TG 18:0_20:3_20:4

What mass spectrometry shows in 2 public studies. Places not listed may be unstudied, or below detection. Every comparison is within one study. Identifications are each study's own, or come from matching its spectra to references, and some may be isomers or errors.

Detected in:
liver (Mus musculus); 1 study
bone marrow-derived macrophages (Mus musculus); 1 study

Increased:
hepatocyte-specific Fitm2 knockout vs floxed control — liver of chow-fed mice — 1.8x (n=5)